Cer 18:1;O2/16:1

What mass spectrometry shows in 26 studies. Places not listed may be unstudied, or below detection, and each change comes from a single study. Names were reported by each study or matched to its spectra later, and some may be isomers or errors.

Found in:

blood plasma (Homo sapiens)  4 studies
liver (Mus musculus)  4 studies
blood plasma (Mus musculus)  2 studies
head (Drosophila melanogaster)  1 study
cerebrospinal fluid (Homo sapiens)  1 study
esophagus (Homo sapiens)  1 study
bone (Homo sapiens)  1 study
U2OS cells (Homo sapiens)  1 study
T3M4 cells (Homo sapiens)  1 study
ear skin (Mus musculus)  1 study
feces (Mus musculus)  1 study
cecum (Mus musculus)  1 study
cecum (Mus musculus with Bacteroides thetaiotaomicron)  1 study
blood serum (Mus musculus)  1 study
liver tumor (Mus musculus)  1 study
cortical neurons (Mus musculus)  1 study
paw skin (Mus musculus)  1 study
retina (Mus musculus)  1 study
choroid/RPE (Mus musculus)  1 study
cerebral cortex (Mus musculus)  1 study
CD4+ T cells (Mus musculus)  1 study
bone marrow-derived macrophages (Mus musculus)  1 study
CD8+ T cells (Mus musculus)  1 study
feces (microbial community with Homo sapiens)  1 study

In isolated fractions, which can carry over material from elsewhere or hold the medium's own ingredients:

SH-SY5Y cells, endolysosomes (Homo sapiens)  1 study
U2OS cells, mitochondria (Homo sapiens)  1 study
U2OS cells, SMA-solubilized mitochondrial membranes (Homo sapiens)  1 study

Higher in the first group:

high-fat diet vs chow diet, both with plain water — serum of adult male C57BL/6 mice — 1.6-fold (n=11)
dimerizer (8 h) vs untreated — human U2OS osteosarcoma cells expressing Dmr-PERK — 1.8-fold (n=3)
dimerizer (24 h) vs untreated — human U2OS osteosarcoma cells expressing Dmr-PERK — 1.9-fold (n=3)

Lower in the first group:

switch to serine-supplemented diet vs continued serine/glycine-depleted diet — plasma of aged male C57BL/6J mice — 3.3-fold (n=5)
myriocin vs no myriocin, both on cis unsaturated fat high-fat diet — blood plasma of Ldlr-/- mice fed a high-fat diet — 2.1-fold (n=9)
myriocin vs no myriocin, both on trans unsaturated fat high-fat diet — blood plasma of Ldlr-/- mice fed a high-fat diet — 2.2-fold (n=10)
LPS plus IFNγ vs untreated — bone marrow-derived macrophages from mice — 1.7-fold (n=4)
G6pd knockout vs G6pd control — activated splenic naive CD8+ T cells from male C57BL/6J mice, cultured with anti-CD3, anti-CD28 and IL-2 for 24 h — 2.3-fold (n=3)
spt deletion vs wild type — Bacteroides thetaiotaomicron VPI-5482 cultures grown in minimal medium with lactose — 250-fold (n=3)